Mitochondrial ribosomal protein L10 (MRPL10), Chlorocebus sabaeus

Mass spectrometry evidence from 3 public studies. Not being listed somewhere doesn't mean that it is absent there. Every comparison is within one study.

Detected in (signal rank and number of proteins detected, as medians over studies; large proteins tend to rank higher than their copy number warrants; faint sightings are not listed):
• COS-7 cells  #2000 of 7900 (1 study)
• Vero E6 cells  #2600 of 6100 (1 study)
• Vero E6 cells (Chlorocebus sabaeus with Severe acute respiratory syndrome coronavirus 2)  #2500 of 5300 (2 studies, 2500 to 2600)